I79_019395 (Proteasome subunit alpha type-5) in Cricetulus griseus [G3I7A8]

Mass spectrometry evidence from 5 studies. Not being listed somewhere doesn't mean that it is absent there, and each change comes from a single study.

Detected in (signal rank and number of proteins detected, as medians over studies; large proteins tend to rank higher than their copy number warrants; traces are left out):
- CHO-K1GS cells | no. 510 of 4700 (1 study)
- CHO-K1 cells | no. 610 of 4400 (3 studies, 450 to 680)

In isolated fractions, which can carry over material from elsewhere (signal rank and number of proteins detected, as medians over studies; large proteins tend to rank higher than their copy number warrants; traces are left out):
- CHO cells, subcellular fractions pooled | no. 330 of 4600 (1 study)
- CHO cells, culture medium | no. 180 of 1400 (1 study)